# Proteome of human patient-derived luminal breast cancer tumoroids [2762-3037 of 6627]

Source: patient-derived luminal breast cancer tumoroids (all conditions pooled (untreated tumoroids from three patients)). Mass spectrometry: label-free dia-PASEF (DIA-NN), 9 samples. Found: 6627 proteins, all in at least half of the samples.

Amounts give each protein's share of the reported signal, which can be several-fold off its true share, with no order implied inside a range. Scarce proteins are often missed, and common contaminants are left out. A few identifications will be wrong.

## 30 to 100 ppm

| Gene | Accession | Description |
| --- | --- | --- |
| AARSD1 | Q9BTE6 | Alanyl-tRNA editing protein Aarsd1 |
| ABCB10 | Q9NRK6 | ATP-binding cassette sub-family B member 10, mitochondrial |
| ABCC1 | P33527 | Multidrug resistance-associated protein 1 |
| ACOX3 | O15254 | Peroxisomal acyl-coenzyme A oxidase 3 |
| ADPGK | Q9BRR6 | ADP-dependent glucokinase |
| AGO2 | Q9UKV8 | Protein argonaute-2 |
| AIFM2 | Q9BRQ8 | Ferroptosis suppressor protein 1 |
| AKAP8L | Q9ULX6 | A-kinase anchor protein 8-like |
| AMPD2 | Q01433 | AMP deaminase 2 |
| APPL1 | Q9UKG1 | DCC-interacting protein 13-alpha |
| ARFGAP1 | Q8N6T3 | ADP-ribosylation factor GTPase-activating protein 1 |
| ARID1A | O14497 | AT-rich interactive domain-containing protein 1A |
| ATL2 | Q8NHH9 | Atlastin-2 |
| ATP6AP2 | O75787 | Renin receptor |
| ATP6V1D | Q9Y5K8 | V-type proton ATPase subunit D |
| ATP6V1G1 | O75348 | V-type proton ATPase subunit G 1 |
| ATP6V1H | Q9UI12 | V-type proton ATPase subunit H |
| BIN1 | O00499 | Myc box-dependent-interacting protein 1 |
| BRD4 | O60885 | Bromodomain-containing protein 4 |
| CASP10 | Q92851 | Caspase-10 |
| CDC42BPB | Q9Y5S2 | Serine/threonine-protein kinase MRCK beta |
| CDC73 | Q6P1J9 | Parafibromin |
| CDK6 | Q00534 | Cyclin-dependent kinase 6 |
| CDK7 | P50613 | Cyclin-dependent kinase 7 |
| CDKN2AIP | Q9NXV6 | CDKN2A-interacting protein |
| CDS2 | O95674 | Phosphatidate cytidylyltransferase 2 |
| CEMIP | Q8WUJ3 | Cell migration-inducing and hyaluronan-binding protein |
| CENPV | Q7Z7K6 | Centromere protein V |
| CERS6 | Q6ZMG9 | Ceramide synthase 6 |
| CHD1 | O14646 | Chromodomain-helicase-DNA-binding protein 1 |
| CHP1 | Q99653 | Calcineurin B homologous protein 1 |
| CIAO1 | O76071 | Probable cytosolic iron-sulfur protein assembly protein CIAO1 |
| CIAO2A | Q9H5X1 | Cytosolic iron-sulfur assembly component 2A |
| CLCN7 | P51798 | H(+)/Cl(-) exchange transporter 7 |
| CLPX | O76031 | ATP-dependent clpX-like chaperone, mitochondrial |
| CNOT9 | Q92600 | CCR4-NOT transcription complex subunit 9 |
| COL17A1 | Q9UMD9 | Collagen alpha-1(XVII) chain |
| CPSF2 | Q9P2I0 | Cleavage and polyadenylation specificity factor subunit 2 |
| CRYBG1 | Q9Y4K1 | Beta/gamma crystallin domain-containing protein 1 |
| CUL5 | Q93034 | Cullin-5 |
| CUX1 | P39880 | Homeobox protein cut-like 1 |
| DACH1 | Q9UI36 | Dachshund homolog 1 |
| DDAH2 | O95865 | Putative hydrolase DDAH2 |
| DDX41 | Q9UJV9 | Probable ATP-dependent RNA helicase DDX41 |
| DENND11 | A4D1U4 | DENN domain-containing protein 11 |
| DGUOK | Q16854 | Deoxyguanosine kinase, mitochondrial |
| DHTKD1 | Q96HY7 | 2-oxoadipate dehydrogenase complex component E1 |
| DHX36 | Q9H2U1 | ATP-dependent DNA/RNA helicase DHX36 |
| DNMT1 | P26358 | DNA (cytosine-5)-methyltransferase 1 |
| DNPH1 | O43598 | 5-hydroxymethyl-dUMP N-hydrolase |
| DOCK7 | Q96N67 | Dedicator of cytokinesis protein 7 |
| DPP9 | Q86TI2 | Dipeptidyl peptidase 9 |
| EIF2AK2 | P19525 | Interferon-induced, double-stranded RNA-activated protein kinase |
| ELMOD2 | Q8IZ81 | ELMO domain-containing protein 2 |
| EPHB4 | P54760 | Ephrin type-B receptor 4 |
| EPS8 | Q12929 | Epidermal growth factor receptor kinase substrate 8 |
| ERLEC1 | Q96DZ1 | Endoplasmic reticulum lectin 1 |
| EXOC1 | Q9NV70 | Exocyst complex component 1 |
| EXOC7 | Q9UPT5 | Exocyst complex component 7 |
| FABP5 | Q01469 | Fatty acid-binding protein 5 |
| FAH | P16930 | Fumarylacetoacetase |
| FAHD2A | Q96GK7 | Oxaloacetate tautomerase FAHD2A, mitochondrial |
| FAM114A2 | Q9NRY5 | Protein FAM114A2 |
| FASTKD1 | Q53R41 | FAST kinase domain-containing protein 1, mitochondrial |
| FASTKD5 | Q7L8L6 | FAST kinase domain-containing protein 5, mitochondrial |
| FBXO2 | Q9UK22 | F-box only protein 2 |
| FCHO2 | Q0JRZ9 | F-BAR domain only protein 2 |
| FN3K | Q9H479 | Fructosamine-3-kinase |
| FTO | Q9C0B1 | Alpha-ketoglutarate-dependent dioxygenase FTO |
| FYCO1 | Q9BQS8 | FYVE and coiled-coil domain-containing protein 1 |
| GCHFR | P30047 | GTP cyclohydrolase 1 feedback regulatory protein |
| GEMIN4 | P57678 | Gem-associated protein 4 |
| GNL1 | P36915 | Guanine nucleotide-binding protein-like 1 |
| GOLGA4 | Q13439 | Golgin subfamily A member 4 |
| GORASP2 | Q9H8Y8 | Golgi reassembly-stacking protein 2 |
| GSK3B | P49841 | Glycogen synthase kinase-3 beta |
| GSPT2 | Q8IYD1 | Eukaryotic peptide chain release factor GTP-binding subunit ERF3B |
| GUF1 | Q8N442 | Translation factor GUF1, mitochondrial |
| HDAC6 | Q9UBN7 | Protein deacetylase HDAC6 |
| HIP1 | O00291 | Huntingtin-interacting protein 1 |
| HOOK1 | Q9UJC3 | Protein Hook homolog 1 |
| HOOK2 | Q96ED9 | Protein Hook homolog 2 |
| HOOK3 | Q86VS8 | Protein Hook homolog 3 |
| HPS5 | Q9UPZ3 | BLOC-2 complex member HPS5 |
| HSPA14 | Q0VDF9 | Heat shock 70 kDa protein 14 |
| ICA1 | Q05084 | Islet cell autoantigen 1 |
| IGBP1 | P78318 | Immunoglobulin-binding protein 1 |
| IGF2BP2 | Q9Y6M1 | Insulin-like growth factor 2 mRNA-binding protein 2 |
| IGF2BP3 | O00425 | Insulin-like growth factor 2 mRNA-binding protein 3 |
| KGD4 | P82909 | Alpha-ketoglutarate dehydrogenase component 4 |
| KIF21A | Q7Z4S6 | Kinesin-like protein KIF21A |
| LCLAT1 | Q6UWP7 | Lysocardiolipin acyltransferase 1 |
| LEMD2 | Q8NC56 | LEM domain-containing protein 2 |
| LGMN | Q99538 | Legumain |
| LIG1 | P18858 | DNA ligase 1 |
| LNPK | Q9C0E8 | Endoplasmic reticulum junction formation protein lunapark |
| LRRC40 | Q9H9A6 | Leucine-rich repeat-containing protein 40 |
| LXN | Q9BS40 | Latexin |
| LYPLAL1 | Q5VWZ2 | Lysophospholipase-like protein 1 |
| MACROH2A2 | Q9P0M6 | Core histone macro-H2A.2 |
| MAD1L1 | Q9Y6D9 | Mitotic spindle assembly checkpoint protein MAD1 |
| MAP3K20 | Q9NYL2 | Mitogen-activated protein kinase kinase kinase 20 |
| MAU2 | Q9Y6X3 | MAU2 chromatid cohesion factor homolog |
| MBLAC2 | Q68D91 | Acyl-coenzyme A thioesterase MBLAC2 |
| MED30 | Q96HR3 | Mediator of RNA polymerase II transcription subunit 30 |
| MEPCE | Q7L2J0 | 7SK snRNA methylphosphate capping enzyme |
| MFAP1 | P55081 | Microfibrillar-associated protein 1 |
| MGME1 | Q9BQP7 | Mitochondrial genome maintenance exonuclease 1 |
| MIA2 | Q96PC5 | Melanoma inhibitory activity protein 2 |
| MIA3 | Q5JRA6 | Transport and Golgi organization protein 1 homolog |
| MORC2 | Q9Y6X9 | ATPase MORC2 |
| MRM3 | Q9HC36 | rRNA methyltransferase 3, mitochondrial |
| MRPL23 | Q16540 | Large ribosomal subunit protein uL23m |
| MRPL28 | Q13084 | Large ribosomal subunit protein bL28m |
| MRPL41 | Q8IXM3 | Large ribosomal subunit protein mL41 |
| MRPL45 | Q9BRJ2 | Large ribosomal subunit protein mL45 |
| MRPS14 | O60783 | Small ribosomal subunit protein uS14m |
| MRPS15 | P82914 | Small ribosomal subunit protein uS15m |
| MRPS18B | Q9Y676 | Small ribosomal subunit protein mS40 |
| MRPS26 | Q9BYN8 | Small ribosomal subunit protein mS26 |
| MSH3 | P20585 | DNA mismatch repair protein Msh3 |
| MSMO1 | Q15800 | Methylsterol monooxygenase 1 |
| MTX3 | Q5HYI7 | Metaxin-3 |
| MYO1E | Q12965 | Unconventional myosin-Ie |
| NELFA | Q9H3P2 | Negative elongation factor A |
| NFKB2 | Q00653 | Nuclear factor NF-kappa-B p100 subunit |
| NIFK | Q9BYG3 | MKI67 FHA domain-interacting nucleolar phosphoprotein |
| NMNAT3 | Q96T66 | Nicotinamide/nicotinic acid mononucleotide adenylyltransferase 3 |
| NOC3L | Q8WTT2 | Nucleolar complex protein 3 homolog |
| NPC1 | O15118 | NPC intracellular cholesterol transporter 1 |
| NPC2 | P61916 | NPC intracellular cholesterol transporter 2 |
| NPEPL1 | Q8NDH3 | Probable aminopeptidase NPEPL1 |
| NRAS | P01111 | GTPase NRas |
| NT5DC1 | Q5TFE4 | 5'-nucleotidase domain-containing protein 1 |
| NUDT2 | P50583 | Bis(5'-nucleosyl)-tetraphosphatase [asymmetrical] |
| NUDT9 | Q9BW91 | ADP-ribose pyrophosphatase, mitochondrial |
| NUP107 | P57740 | Nuclear pore complex protein Nup107 |
| NUP37 | Q8NFH4 | Nucleoporin Nup37 |
| NUP88 | Q99567 | Nuclear pore complex protein Nup88 |
| NUP98 | P52948 | Nuclear pore complex protein Nup98-Nup96 |
| OAS1 | P00973 | 2'-5'-oligoadenylate synthase 1 |
| ORC4 | O43929 | Origin recognition complex subunit 4 |
| PACS1 | Q6VY07 | Phosphofurin acidic cluster sorting protein 1 |
| PAK1IP1 | Q9NWT1 | p21-activated protein kinase-interacting protein 1 |
| PALS2 | Q9NZW5 | Protein PALS2 |
| PAXBP1 | Q9Y5B6 | PAX3- and PAX7-binding protein 1 |
| PAXX | Q9BUH6 | Protein PAXX |
| PCYT1A | P49585 | Choline-phosphate cytidylyltransferase A |
| PDAP1 | Q13442 | 28 kDa heat- and acid-stable phosphoprotein |
| PDCL3 | Q9H2J4 | Phosducin-like protein 3 |
| PDSS2 | Q86YH6 | All trans-polyprenyl-diphosphate synthase PDSS2 |
| PFDN2 | Q9UHV9 | Prefoldin subunit 2 |
| PGM2L1 | Q6PCE3 | Glucose 1,6-bisphosphate synthase |
| PGP | A6NDG6 | Glycerol-3-phosphate phosphatase |
| PIGO | Q8TEQ8 | GPI ethanolamine phosphate transferase 3, catalytic subunit |
| PIK3R1 | P27986 | Phosphatidylinositol 3-kinase regulatory subunit alpha |
| PIKFYVE | Q9Y2I7 | 1-phosphatidylinositol 3-phosphate 5-kinase |
| PIP4K2C | Q8TBX8 | Phosphatidylinositol 5-phosphate 4-kinase type-2 gamma |
| PKP4 | Q99569 | Plakophilin-4 |
| PLEKHA6 | Q9Y2H5 | Pleckstrin homology domain-containing family A member 6 |
| PML | P29590 | Protein PML |
| PNPLA6 | Q8IY17 | Patatin-like phospholipase domain-containing protein 6 |
| PODXL | O00592 | Podocalyxin |
| POLR1B | Q9H9Y6 | DNA-directed RNA polymerase I subunit RPA2 |
| POP1 | Q99575 | Ribonucleases P/MRP protein subunit POP1 |
| PPIC | P45877 | Peptidyl-prolyl cis-trans isomerase C |
| PPOX | P50336 | Protoporphyrinogen oxidase |
| PPP2R5C | Q13362 | Serine/threonine-protein phosphatase 2A 56 kDa regulatory subunit gamma isoform |
| PPP2R5E | Q16537 | Serine/threonine-protein phosphatase 2A 56 kDa regulatory subunit epsilon isoform |
| PPP6C | O00743 | Serine/threonine-protein phosphatase 6 catalytic subunit |
| PRKCI | P41743 | Protein kinase C iota type |
| PRODH | O43272 | Proline dehydrogenase 1, mitochondrial |
| PRP4K | Q13523 | Serine/threonine-protein kinase PRP4 homolog |
| PRPF38A | Q8NAV1 | Pre-mRNA-splicing factor 38A |
| PSMG1 | O95456 | Proteasome assembly chaperone 1 |
| PTGR3 | Q8N4Q0 | Prostaglandin reductase 3 |
| PTK2B | Q14289 | Protein-tyrosine kinase 2-beta |
| PTP4A1 | Q93096 | Protein tyrosine phosphatase type IVA 1 |
| PTPN12 | Q05209 | Tyrosine-protein phosphatase non-receptor type 12 |
| PTPN9 | P43378 | Tyrosine-protein phosphatase non-receptor type 9 |
| PTPRK | Q15262 | Receptor-type tyrosine-protein phosphatase kappa |
| PTRH2 | Q9Y3E5 | Peptidyl-tRNA hydrolase 2, mitochondrial |
| PURA | Q00577 | Transcriptional activator protein Pur-alpha |
| RABL3 | Q5HYI8 | Rab-like protein 3 |
| RBBP5 | Q15291 | Retinoblastoma-binding protein 5 |
| RCN2 | Q14257 | Reticulocalbin-2 |
| RDH14 | Q9HBH5 | Retinol dehydrogenase 14 |
| RELCH | Q9P260 | RAB11-binding protein RELCH |
| RETREG3 | Q86VR2 | Reticulophagy regulator 3 |
| RFC3 | P40938 | Replication factor C subunit 3 |
| RIGI | O95786 | Antiviral innate immune response receptor RIG-I |
| RNASEH2C | Q8TDP1 | Ribonuclease H2 subunit C |
| RNF31 | Q96EP0 | E3 ubiquitin-protein ligase RNF31 |
| RNPS1 | Q15287 | RNA-binding protein with serine-rich domain 1 |
| RPS21 | P63220 | Small ribosomal subunit protein eS21 |
| RRAGC | Q9HB90 | Ras-related GTP-binding protein C |
| SAAL1 | Q96ER3 | Protein SAAL1 |
| SBF1 | O95248 | Myotubularin-related protein 5 |
| SCD | O00767 | Stearoyl-CoA desaturase |
| SCLY | Q96I15 | Selenocysteine lyase |
| SEC24B | O95487 | Protein transport protein Sec24B |
| SEC24D | O94855 | Protein transport protein Sec24D |
| SEC62 | Q99442 | Translocation protein SEC62 |
| SF3B6 | Q9Y3B4 | Splicing factor 3B subunit 6 |
| SH3BP1 | Q9Y3L3 | SH3 domain-binding protein 1 |
| SIGMAR1 | Q99720 | Sigma non-opioid intracellular receptor 1 |
| SIL1 | Q9H173 | Nucleotide exchange factor SIL1 |
| SKIC8 | Q9GZS3 | Superkiller complex protein 8 |
| SLC29A1 | Q99808 | Equilibrative nucleoside transporter 1 |
| SLC35C1 | Q96A29 | GDP-fucose transporter 1 |
| SLC44A2 | Q8IWA5 | Choline transporter-like protein 2 |
| SLC5A1 | P13866 | Sodium/glucose cotransporter 1 |
| SLC6A6 | P31641 | Sodium- and chloride-dependent taurine transporter |
| SMARCC1 | Q92922 | SWI/SNF complex subunit SMARCC1 |
| SMC2 | O95347 | Structural maintenance of chromosomes protein 2 |
| SNAP23 | O00161 | Synaptosomal-associated protein 23 |
| SNRPB2 | P08579 | U2 small nuclear ribonucleoprotein B'' |
| SPNS1 | Q9H2V7 | Protein spinster homolog 1 |
| SPTBN2 | O15020 | Spectrin beta chain, non-erythrocytic 2 |
| SRP19 | P09132 | Signal recognition particle 19 kDa protein |
| SRRM1 | Q8IYB3 | Serine/arginine repetitive matrix protein 1 |
| SRSF10 | O75494 | Serine/arginine-rich splicing factor 10 |
| SRSF11 | Q05519 | Serine/arginine-rich splicing factor 11 |
| SRSF5 | Q13243 | Serine/arginine-rich splicing factor 5 |
| STAT5B | P51692 | Signal transducer and activator of transcription 5B |
| STX3 | Q13277 | Syntaxin-3 |
| SUMO2 | P61956 | Small ubiquitin-related modifier 2 |
| SUN1 | O94901 | SUN domain-containing protein 1 |
| SYMPK | Q92797 | Symplekin |
| SYTL2 | Q9HCH5 | Synaptotagmin-like protein 2 |
| TBC1D17 | Q9HA65 | TBC1 domain family member 17 |
| TBC1D2 | Q9BYX2 | TBC1 domain family member 2A |
| TDG | Q13569 | G/T mismatch-specific thymine DNA glycosylase |
| TESC | Q96BS2 | Calcineurin B homologous protein 3 |
| TFB2M | Q9H5Q4 | Dimethyladenosine transferase 2, mitochondrial |
| TGFBR2 | P37173 | TGF-beta receptor type-2 |
| THOC3 | Q96J01 | THO complex subunit 3 |
| THOC6 | Q86W42 | THO complex subunit 6 |
| TIMM21 | Q9BVV7 | Mitochondrial import inner membrane translocase subunit Tim21 |
| TIPRL | O75663 | TIP41-like protein |
| TJP3 | O95049 | Tight junction protein ZO-3 |
| TLN2 | Q9Y4G6 | Talin-2 |
| TM7SF3 | Q9NS93 | Transmembrane 7 superfamily member 3 |
| TM9SF1 | O15321 | Transmembrane 9 superfamily member 1 |
| TMC4 | Q7Z404 | Voltage-gated chloride channel TMC4 |
| TMC5 | Q6UXY8 | Transmembrane channel-like protein 5 |
| TMEM256 | Q8N2U0 | Transmembrane protein 256 |
| TNIK | Q9UKE5 | TRAF2 and NCK-interacting protein kinase |
| TNS1 | Q9HBL0 | Tensin-1 |
| TPM2 | P07951 | Tropomyosin beta chain |
| TRA2A | Q13595 | Transformer-2 protein homolog alpha |
| TRIM2 | Q9C040 | Tripartite motif-containing protein 2 |
| TRIM56 | Q9BRZ2 | E3 ubiquitin-protein ligase TRIM56 |
| TRIP13 | Q15645 | Pachytene checkpoint protein 2 homolog |
| TRMT5 | Q32P41 | tRNA (guanine(37)-N(1))-methyltransferase |
| TUBGCP2 | Q9BSJ2 | Gamma-tubulin complex component 2 |
| TXLNA | P40222 | Alpha-taxilin |
| TXNRD2 | Q9NNW7 | Thioredoxin reductase 2, mitochondrial |
| UBE2O | Q9C0C9 | (E3-independent) E2 ubiquitin-conjugating enzyme |
| UNC93B1 | Q9H1C4 | Protein unc-93 homolog B1 |
| UNG | P13051 | Uracil-DNA glycosylase |
| USP10 | Q14694 | Ubiquitin carboxyl-terminal hydrolase 10 |
| USP3 | Q9Y6I4 | Ubiquitin carboxyl-terminal hydrolase 3 |
| USP34 | Q70CQ2 | Ubiquitin carboxyl-terminal hydrolase 34 |
| UTP14A | Q9BVJ6 | U3 small nucleolar RNA-associated protein 14 homolog A |
| VPS13D | Q5THJ4 | Intermembrane lipid transfer protein VPS13D |
| WAPL | Q7Z5K2 | Wings apart-like protein homolog |
| WARS2 | Q9UGM6 | Tryptophan--tRNA ligase, mitochondrial |
| WDR43 | Q15061 | WD repeat-containing protein 43 |
| WDR44 | Q5JSH3 | WD repeat-containing protein 44 |
| WNK1 | Q9H4A3 | Serine/threonine-protein kinase WNK1 |
| WRNIP1 | Q96S55 | ATPase WRNIP1 |
| YES1 | P07947 | Tyrosine-protein kinase Yes |
| YTHDC2 | Q9H6S0 | 3'-5' RNA helicase YTHDC2 |
| ZC3H15 | Q8WU90 | Zinc finger CCCH domain-containing protein 15 |
| ZC3H7B | Q9UGR2 | Zinc finger CCCH domain-containing protein 7B |